Title: chm – Rab proteins geranylgeranyltransferase component A, Danio rerio

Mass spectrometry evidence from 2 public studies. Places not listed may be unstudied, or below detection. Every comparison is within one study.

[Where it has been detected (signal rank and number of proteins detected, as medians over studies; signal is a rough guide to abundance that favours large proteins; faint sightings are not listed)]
* PAC2 cells; rank 2700 of 6400 (1 study)
* larval trunk; rank 4100 of 6800 (1 study)

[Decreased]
* zebrafish PAC2 embryonic cell line cultured cells; day 28 (late stationary phase) vs day 4 (early exponential phase): 1.7-fold (n=3)